== SCO0259, 2-deoxy-scyllo-inosamine dehydrogenase in Streptomyces coelicolor ==

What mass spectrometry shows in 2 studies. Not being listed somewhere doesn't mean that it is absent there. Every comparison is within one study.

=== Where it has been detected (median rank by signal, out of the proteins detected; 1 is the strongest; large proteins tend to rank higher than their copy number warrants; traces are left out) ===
* cultured cells | no. 1200 of 1900 (2 studies, 1100 to 1400)

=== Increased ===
* strain 2H1A vs wild type, in Streptomyces coelicolor colonies grown on SFM agar: 1.8-fold (n=3)
* strain 2H1I vs wild type, in Streptomyces coelicolor colonies grown on SFM agar: 26-fold (n=3)
* strain 8H1B vs wild type, in Streptomyces coelicolor colonies grown on SFM agar: 6.2-fold (n=3)
* strain 9H1B vs wild type, in Streptomyces coelicolor colonies grown on SFM agar: 2.4-fold (n=3)